Title: TGGT1_300190 – ribosomal protein RPL37A in Toxoplasma gondii [A0A125YTT2]

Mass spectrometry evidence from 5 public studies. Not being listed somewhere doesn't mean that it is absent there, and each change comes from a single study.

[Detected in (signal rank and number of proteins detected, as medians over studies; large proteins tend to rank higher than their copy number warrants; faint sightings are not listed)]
• cultured cells  no. 440 of 2600 (1 study)
• tachyzoites  no. 570 of 4400 (3 studies, 560 to 980)

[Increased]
• cultured human cells | Toxoplasma gondii infection vs uninfected | quantified only in infected (n=6)